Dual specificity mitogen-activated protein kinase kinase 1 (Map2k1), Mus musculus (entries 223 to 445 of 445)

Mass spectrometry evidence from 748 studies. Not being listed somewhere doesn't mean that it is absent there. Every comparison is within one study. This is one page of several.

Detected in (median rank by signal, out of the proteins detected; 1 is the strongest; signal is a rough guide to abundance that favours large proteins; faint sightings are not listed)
* peritoneal exudate cells [rank 1600 of 4700 (1 study)]
* oocytes [rank 1400 of 3600 (5 studies, 1000 to 1800)]
* reprogrammed hepatocytes [rank 1400 of 3800 (1 study)]
* hepatocytes [rank 1900 of 6600 (3 studies, 1600 to 4000)]
* epididymal white adipose tissue [rank 1600 of 4800 (5 studies, 840 to 1800)]
* pancreas [rank 1900 of 7000 (3 studies, 1700 to 2300)]
* pelvis [rank 1800 of 6100 (1 study)]
* glomeruli [rank 2300 of 9700 (1 study)]
* small intestine epithelium [rank 1500 of 4200 (2 studies, 1200 to 1900)]
* diaphragm [rank 1800 of 6100 (1 study)]
* mammary xenograft tumor (Homo sapiens with Mus musculus) [rank 2100 of 8100 (1 study)]
* aorta [rank 1600 of 4400 (3 studies, 700 to 1700)]
* brown adipose tissue [rank 1700 of 5300 (6 studies, 1100 to 2200)]
* lung [rank 1700 of 5000 (21 studies, middle half 1100 to 2100)]
* liver sinusoidal endothelial cells [rank 1900 of 6500 (1 study)]
* Paneth cells (Mus musculus with Salmonella enterica) [rank 1600 of 4600 (1 study)]
* immortalized bone marrow-derived macrophages [rank 1600 of 4400 (5 studies, 370 to 1800)]
* metaphase II oocytes [rank 960 of 1600 (1 study)]
* leukemia stem cells [rank 1900 of 6100 (2 studies, 1700 to 2100)]
* Pfa1 cells [rank 1500 of 4100 (1 study)]
* colon crypt stem cells [rank 970 of 1600 (1 study)]
* lymph node fibroblastic reticular cells [rank 1300 of 2800 (1 study)]
* bEnd.3 cells [rank 1800 of 5300 (2 studies, 1000 to 2500)]
* MH22a cells [rank 2000 of 6300 (1 study)]
* primary myoblasts [rank 1800 of 5000 (2 studies, 1200 to 2300)]
* calvaria [rank 1700 of 4600 (1 study)]
* bone marrow-derived dendritic cells [rank 1300 of 2900 (2 studies, 1200 to 1500)]
* heart [rank 1700 of 4400 (21 studies, middle half 1200 to 2600)]
* MPC3 cells [rank 1300 of 2500 (1 study)]
* hippocampal slice culture [rank 1100 of 1800 (1 study)]
* femur [rank 2000 of 6200 (1 study)]
* kidney (Mus musculus with Mouse kidney parvovirus) [rank 1200 of 2100 (1 study)]
* Paneth cells [rank 1700 of 4600 (1 study)]
* thymus [rank 2300 of 7800 (3 studies, 1800 to 2400)]
* naive CD8+ T cells [rank 1800 of 4700 (2 studies, 1100 to 2400)]
* blood myeloid cells [rank 2000 of 6000 (1 study)]
* right ventricle [rank 1800 of 4900 (3 studies, 1300 to 2300)]
* tibialis anterior muscle [rank 1200 of 2000 (3 studies, 440 to 1700)]
* C2C12 myoblasts [rank 1100 of 1700 (1 study)]
* dorsal root ganglion macrophages [rank 1100 of 1900 (1 study)]
* liver [rank 1900 of 5100 (71 studies, middle half 1400 to 2200)]
* Y1 cells [rank 1600 of 3400 (1 study)]
* mast cells [rank 2200 of 6600 (1 study)]
* mammary tumor cells [rank 1400 of 2800 (2 studies, 1300 to 1600)]
* Neuro-2a cells [rank 2300 of 6900 (3 studies, 2000 to 3200)]
* superior mesenteric artery [rank 1400 of 2400 (1 study)]
* blastocyst [rank 1900 of 4400 (3 studies, 1800 to 2400)]
* full-grown oocytes [rank 1700 of 3400 (1 study)]
* testis [rank 2700 of 7800 (4 studies, 2200 to 3000)]
* pancreatic epithelial cells [rank 2200 of 5400 (1 study)]
* neuroblastoma tumor [rank 2800 of 8200 (2 studies, 2200 to 3300)]
* forepaw [rank 1800 of 3500 (1 study)]
* N9 microglia [rank 2400 of 6300 (1 study)]
* E0771 cells [rank 2400 of 6000 (1 study)]
* gonadal adipose tissue [rank 2500 of 6400 (1 study)]
* cortical astrocytes [rank 2500 of 6500 (1 study)]
* 3T3-L1 adipocytes [rank 1700 of 3000 (1 study)]
* liver-recruited macrophages [rank 2200 of 4600 (1 study)]
* astrocytes [rank 2700 of 6800 (2 studies, 1500 to 3800)]
* calvarial osteoblasts [rank 2200 of 4800 (1 study)]
* cardiomyocytes [rank 2500 of 5800 (2 studies, 1500 to 3400)]
* KP-1 cells [rank 2000 of 3600 (1 study)]
* hepatoma cells [rank 3100 of 8600 (1 study)]
* embryonic cerebral cortex [rank 2600 of 6200 (2 studies, 2600 to 2700)]
* bone marrow-derived dendritic cells (Mus musculus with Murine coronavirus) [rank 1700 of 2600 (1 study)]
* cortical cultures [rank 2200 of 4200 (1 study)]
* glomerulus [rank 2200 of 4200 (5 studies, 1100 to 3800)]
* bone marrow pro/pre-B cells [rank 2300 of 4200 (1 study)]
* prostate [rank 2000 of 3100 (2 studies, 1900 to 2000)]
* Hoxb8 progenitor cells [rank 2500 of 4800 (1 study)]
* cortical GFP-negative cells [rank 2500 of 4700 (1 study)]
* blood basophils [rank 2200 of 3700 (1 study)]
* NSC-34 cells [rank 3000 of 6300 (1 study)]
* neocortex [rank 2700 of 5100 (1 study)]
* cortical cultures (Mus musculus with Human alphaherpesvirus 1) [rank 2400 of 4100 (1 study)]
* peritoneal mast cells [rank 2600 of 4700 (1 study)]
* Th17 cells [rank 2600 of 4600 (2 studies, 1100 to 4200)]
* submandibular gland [rank 2300 of 3600 (1 study)]
* brain endothelial cells [rank 2700 of 4300 (5 studies, 1500 to 3300)]
* preMegE bone marrow progenitors [rank 2800 of 4200 (1 study)]
* MIN6 cells [rank 3400 of 5600 (2 studies, 1600 to 5200)]
* mIMCD-3 cells [rank 3200 of 4700 (1 study)]
* round spermatids [rank 4700 of 7000 (1 study)]

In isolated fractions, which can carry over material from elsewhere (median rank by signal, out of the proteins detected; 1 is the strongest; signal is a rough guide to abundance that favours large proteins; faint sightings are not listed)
* hippocampus, cytosol [rank 170 of 7800 (1 study)]
* cerebral cortex, cytosol [rank 210 of 8200 (1 study)]
* hippocampus, soluble fraction [rank 150 of 1500 (1 study)]
* brain, synaptoneurosomes [rank 300 of 4300 (1 study)]
* bone marrow-derived macrophages, extracellular vesicles [rank 140 of 830 (1 study)]
* brain, synaptic vesicles [rank 280 of 3100 (1 study)]
* brain, extracellular vesicles [rank 240 of 2100 (3 studies, 66 to 660)]
* inferior colliculus, synaptosome-enriched P2 fraction [rank 380 of 4700 (1 study)]
* cortical neuron neurites, neurites [rank 380 of 4500 (1 study)]
* cerebral cortex, synaptosomes [rank 480 of 6400 (2 studies, 390 to 560)]
* hippocampus, synaptosomes [rank 500 of 4900 (4 studies, 430 to 600)]
* MC3T3-E1 cells, matrix vesicles [rank 290 of 1600 (1 study)]
* brain microvessels, microvascular fragments [rank 680 of 9100 (1 study)]
* synaptosomes [rank 350 of 2300 (2 studies, 350 to 360)]
* striatum synaptosomes, synaptosomes [rank 380 of 2500 (1 study)]
* hippocampus, FACS-sorted mossy fiber synaptosomes [rank 390 of 2400 (1 study)]
* brain, synaptosomes [rank 340 of 1800 (1 study)]
* striatum, synaptosomes [rank 720 of 7800 (1 study)]
* primary myoblasts, cytoplasm [rank 540 of 3800 (1 study)]
* frontal cortex, synaptosomes [rank 480 of 2800 (1 study)]
* cerebral cortex, synaptoneurosomes [rank 840 of 8600 (1 study)]
* mesothelial cells, cytosol [rank 600 of 4200 (1 study)]
* embryonic fibroblasts, cytoplasm [rank 420 of 2000 (1 study)]
* bone marrow, cytoplasm [rank 800 of 7300 (1 study)]
* cerebral cortex, synaptic fraction [rank 380 of 1700 (1 study)]
* MH-S cells, extracellular vesicles [rank 630 of 4300 (1 study)]
* hepatocytes, culture medium [rank 360 of 1400 (1 study)]
* T-cell blasts, exosomes [rank 580 of 3500 (1 study)]
* brain, mitochondria [rank 580 of 3100 (1 study)]
* brain endothelial cells, extracellular vesicles [rank 740 of 4900 (1 study)]
* cortical neuron soma, soma [rank 860 of 5800 (1 study)]
* cancer-associated fibroblasts, culture medium [rank 690 of 3400 (1 study)]
* astrocytes, culture medium [rank 700 of 3400 (1 study)]
* cortical neurons, membranes [rank 570 of 2100 (1 study)]
* T-cell blasts, T-cell immunological synaptosomes [rank 720 of 3300 (1 study)]
* striatum, synaptic membranes [rank 660 of 2700 (2 studies, 500 to 830)]
* liver, post-nuclear supernatant [rank 820 of 3800 (1 study)]
* stem cells, chromatin [rank 900 of 4600 (1 study)]
* small intestinal epithelial cells, cytosol [rank 950 of 4900 (1 study)]
* C2C12 cells, cytoplasm [rank 1200 of 6900 (1 study)]
* brain, membranes [rank 850 of 3400 (3 studies, 280 to 1100)]
* bone marrow neutrophils, neutrophil extracellular traps [rank 1000 of 4600 (1 study)]
* skeletal muscle, soluble fraction [rank 880 of 3100 (1 study)]
* gastrocnemius muscle, soluble fraction [rank 1100 of 4300 (1 study)]
* pancreas, soluble fraction [rank 1000 of 4000 (1 study)]
* bone marrow neutrophils, neutrophil extracellular traps (Mus musculus with SFTS virus) [rank 1100 of 4200 (1 study)]
* gonadal white adipocytes, culture medium [rank 1400 of 6900 (1 study)]
* embryonic stem cells, nucleus [rank 1100 of 4200 (1 study)]
* embryonic fibroblasts, membranes [rank 1100 of 3700 (1 study)]
* bone marrow, membranes [rank 1800 of 8500 (1 study)]
* lung, nuclear extract [rank 1700 of 7400 (1 study)]
* kidney, nuclear extract [rank 1900 of 7200 (1 study)]
* embryonic stem cells, chromatin [rank 2200 of 7900 (1 study)]

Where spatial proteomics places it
* cytosol [RAW264.7 cells]
* cytoplasm [liver]

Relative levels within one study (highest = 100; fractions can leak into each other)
* brain 100, liver 20, kidney 15
* spleen 100, lung 53, thymus 26, kidney 18
* 4-cell embryo 100, late 2-cell embryo 93, 8-cell embryo 90, late 1-cell embryo 83, down to blastocyst 45
* cultured microglia 100, microglia 52, BV-2 cells 19
* brain 100, liver 32, kidney 27
* brain 100, stomach 33, skeletal muscle 32, lung 32, down to heart 14
* fractions of neural stem cells: cytosol 100, whole 77, nucleus 26
* olfactory bulb 100, septum 95, striatum 95, hippocampus 92, down to cerebellum 40
* fractions of 4T1 cells: large extracellular vesicles 100, small extracellular vesicles 95, blebbisomes 66, 2800 g pellet 36, down to motile vesicles 21

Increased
* 3T3-L1 adipocytes differentiated in culture | Lactobacillus reuteri lysate vs untreated, day 8 of differentiation | 1.6× (n=4)
* splenic CD23+ B cells from mice, purified and stimulated in vitro | TLR9 ligand added vs none, in wild-type B cells stimulated with anti-IgM and anti-CD40 | 1.3× (n=4)
* splenic CD23+ B cells from mice, purified and stimulated in vitro | TLR9 ligand added vs none, in Rock1 knockout B cells stimulated with anti-IgM and anti-CD40 | 1.4× (n=4)
* bone marrow-derived macrophages from mice | LPS (24 h) vs untreated, wild type | 1.7× (n=3)
* bone marrow-derived macrophages from mice | LPS (48 h) vs untreated, wild type | 1.8× (n=3)
* conditioned medium (secretome) of cultured c-Rel knockout mouse bone marrow-derived macrophages | M1 polarisation vs M0, c-Rel knockout macrophages | 2.2× (n=4)
* brain of C57BL/6J mice | 4 weeks vs 1 week of age | 3.2× (n=9)
* EpCAM+ colonic epithelial cells sorted from distal colon of C57BL/6 mice | C. rodentium-attached vs non-attached cells, wild-type infection at 6 dpi | 1.4× (n=3)
* neutrophils differentiated from mouse Hoxb8 cells for 4 days vs mouse Hoxb8 cell-derived progenitors, before differentiation | day 4 neutrophils vs day 0 progenitors, control cells | 3× (n=3)
* mini-gut organoids grown from mouse Lgr5+ intestinal stem cells in Matrigel | differentiated enterocyte-like state (Wnt inhibition with IWP-2) vs crypt-like state (Wnt stimulation with CHIR99021) | 1.5× (n=3)
* mini-gut organoids grown in Matrigel from mouse Lgr5+ intestinal stem cells | differentiated (Wnt inhibition, IWP-2) vs crypt-like (Wnt stimulation, CHIR99021) | 1.5× (n=3)
* kidney of adult mice | unilateral ureteral obstruction vs sham operation | 6.2× (n=5)
* liver of male C57BL/6 mice | NPLC0393 vs no NPLC0393, both with CCl4 | 1.6× (n=3)
* liver of mice | HPRT1 DsiRNA lipid nanoparticles vs no lipid nanoparticles, wild type | 1.5× (n=3)
* cytoplasmic fraction of livers from 3-month-old C57BL/6 mice | hepatocyte-specific Atg7 knockout vs control | 2.3×
* cytoplasmic fraction of livers from 3-month-old C57BL/6 mice | hepatocyte Atg7 knockout with p62 S351A vs control | 2.1×
* cytoplasmic fraction of livers from 3-month-old C57BL/6 mice | hepatocyte Atg7 knockout with p62 T352A vs control | 1.7×
* mouse macrophages in culture | Neisseria OMVs (50 µg/mL, 24 h) vs PBS | 2.3× (n=3)
* macrophages differentiated in culture from mouse Hoxb8 progenitors with M-CSF | poly(I:C) (10 µg/ml, 24 h) vs untrained | 1.5× (n=4)
* mouse NIH-3T3 fibroblasts | valinomycin vs vehicle | quantified only in Valinomycin (n=3)
* phagosomes isolated from RAW264.7 mouse macrophages | IFN-γ activation vs resting | 2× (n=3)
* sorted blood reticulocytes of mice | Ube2h conditional knockout (Vav1-Cre) vs wild type | 1.4× (n=3)
* right ventricle of mice | Pkp2 conditional knockout vs control | 1.3× (n=5)
* testes of adult mice | Mov10l1 conditional knockout vs littermate control | 2.8× (n=5)

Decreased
* aorta of Ldlr-deficient mice | high-fat diet vs regular chow diet, 6 months | 11× (n=4)
* B cells purified from lymph nodes of adult C57BL/6 mice | anti-IgM (40 h) vs naive | 1.7× (n=3)
* single pre-implantation mouse embryos | CPT1 inhibitor vs none, both under mTOR inhibitor for 2 days | 4.5× (n=5)
* brown adipose tissue of mice | 12 weeks high-fat diet vs chow diet, in wild type | 1.5× (n=4)
* decellularized extracellular matrix of colon from mice | DSS colitis day 80 vs healthy | 5.4× (n=5)
* EpCAM+ colonic epithelial cells sorted from distal colon of C57BL/6 mice | wild-type C. rodentium-attached cells (6 dpi) vs uninfected | 1.9× (n=3)
* EpCAM+ colonic epithelial cells sorted from distal colon of C57BL/6 mice | CRM12 C. rodentium-attached cells (6 dpi) vs uninfected | 2× (n=3)
* mouse embryonic stem cell-derived gastruloids | 72 h vs 0 h | 1.6× (n=3)
* immortalized mouse macrophages (wild type) | LPS (6 h) vs untreated | 2.8× (n=3)
* immortalized mouse macrophages (wild type) | LPS (24 h) vs untreated | 2.3× (n=3)
* immortalized mouse macrophages with CRISPR MARCKS knockout | LPS (6 h) vs untreated, in MARCKS knockout cells | 3.1× (n=3)
* immortalized mouse macrophages with CRISPR MARCKS knockout | LPS (24 h) vs untreated, in MARCKS knockout cells | 2.8× (n=3)
* intestinal epithelial cells isolated from the colon of mice | wild-type Citrobacter rodentium infection vs uninfected | 1.7× (n=2)
* mouse lung tumor-derived cells expressing Eml4-Alk variant 1 | lorlatinib vs DMSO | 2.2× (n=4)
* sorted male germ cells from mouse testis | early pachytene vs zygotene spermatocytes | 2.2× (n=3)
* flow-sorted splenic CD4+ T cells from Plasmodium chabaudi-infected mice at day 6 of infection | activated (CD11a-positive) vs control (CD11a-negative) CD4+ T cells, in wild-type mice | 1.6× (n=3)
* tears of adult female mice | corneal abrasion (18 h) vs basal, in Pax6+/+ mice | 1.6× (n=5)

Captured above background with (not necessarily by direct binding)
* streptavidin pull-downs from medial forebrain bundle of adult mice with APEX2 expressed in dopaminergic neurons | APEX2 labeling vs APEX2-negative control | 2.6× (n=4)
* streptavidin pull-downs from striatum of adult mice with APEX2 expressed in dopaminergic neurons | APEX2 labeling vs APEX2-negative control | 6.1× (n=4)

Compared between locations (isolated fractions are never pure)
* extracellular vesicles from mouse 4T1 breast cancer cells | MoVes vs small EVs | 4× lower (n=3)
* extracellular vesicles from mouse 4T1 breast cancer cells | MoVes vs large EVs | 5.4× lower (n=3)
* Mus musculus | isolated brain endothelial cells vs full brain tissue | 9× lower (n=4)
* Mus musculus | cerebellum vs frontal cortex | 2.2× lower (n=8)
* fractions of E14 mouse embryonic stem cells | nuclear extract vs cytosolic fraction | 5.3× lower (n=2)
* Mus musculus | kidney vs brain | 6.7× lower (n=2)
* Mus musculus | kidney vs brain | 3.8× lower (n=2)
* Mus musculus nuclear extract | kidney vs liver, ZT4 | 1.9× higher (n=3)
* Mus musculus | liver vs brain | 4.9× lower (n=2)
* Mus musculus | liver vs brain | 3.2× lower (n=2)
* Mus musculus | lung vs kidney | 2.5× higher (n=3)
* mouse neural stem cells | nucleus vs whole cell input | 2.6× lower (n=4)
* mouse neural stem cells | nucleus vs cytosol | 3.5× lower (n=4)
* Mus musculus | sorted mast cells vs total peritoneal exudate cells | 1.8× lower (n=6)
* Mus musculus T-cell blasts | exosomes vs parental cell lysate | 5× lower (n=3)
* Mus musculus T-cell blasts | TIS vs parental cell lysate | 3.3× lower (n=3)
* Mus musculus | thymus vs spleen | 4.2× lower (n=3)

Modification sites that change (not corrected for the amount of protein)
* S222 phosphorylation (P31938): 3T3-L1 adipocytes differentiated in culture from fibroblasts | BCNU and auranofin (2 h) vs untreated, both stimulated with insulin | 3× higher (n=4)
* S222 phosphorylation (P31938): 3T3-L1 adipocytes differentiated in culture from fibroblasts | insulin stimulation vs no insulin, both untreated | 3.7× higher (n=4)
* S222 phosphorylation (P31938): mouse embryonic stem cells (E14TG2a) differentiated towards epiblast-like cells | 24 h of epiblast-like cell induction vs untreated | 19× lower (n=4)
* S222 phosphorylation (P31938): mouse embryonic stem cells (E14TG2a) differentiated towards epiblast-like cells | 72 h of epiblast-like cell induction vs untreated | 9.2× lower (n=4)
* S222 phosphorylation (P31938): mouse NMuMG mammary epithelial cells stably expressing the indicated construct | Fgfr2 lacking exon 18 overexpression vs GFP | 3.4× higher (n=4)
* S298 phosphorylation (P31938): mouse 3T3-L1 adipocytes differentiated in culture | insulin (100 nM, 10 min) vs no insulin, in control cells | quantified only in control insulin (n=6)
* S298 phosphorylation (P31938): mouse 3T3-L1 adipocytes differentiated in culture | insulin (100 nM, 10 min) vs no insulin, in dexamethasone-treated cells | quantified only in dex insulin (n=4)
* S304 phosphorylation (P31938): mouse 3T3-L1 adipocytes differentiated in culture | insulin (100 nM, 10 min) vs no insulin, in control cells | 5× higher (n=6)
* S304 phosphorylation (P31938): mouse 3T3-L1 adipocytes differentiated in culture | chronic insulin vs untreated, both insulin-stimulated | 2.4× lower (n=4)
* T286 phosphorylation (P31938): muscle bundles of mice | compound 258 (30 min) vs vehicle (30 min) | 2.7× lower (n=5)
* T292 phosphorylation (P31938): mouse 3T3-L1 adipocytes differentiated in culture | insulin (100 nM, 10 min) vs no insulin, in control cells | 2.3× higher (n=6)
* T292 phosphorylation (P31938): mouse 3T3-L1 adipocytes differentiated in culture | chronic insulin vs untreated, both insulin-stimulated | 1.6× lower (n=4)
* T292 phosphorylation (P31938): mouse 3T3-L1 adipocytes differentiated in culture | antimycin A vs untreated, both insulin-stimulated | 2× lower (n=4)
* T292 phosphorylation (P31938): mouse Ba/F3 pro-B cells expressing JAK2 V617F | Ybx1 shRNA knockdown vs non-targeting shRNA | 5.2× lower (n=4)
* Y300 phosphorylation (P31938): mouse 3T3-L1 adipocytes differentiated in culture | insulin (100 nM, 10 min) vs no insulin, in control cells | 2.8× higher (n=6)
* Y316 phosphorylation (P31938): mouse 3T3-L1 adipocytes differentiated in culture | insulin (100 nM, 10 min) vs no insulin, in control cells | 3.3× higher (n=6)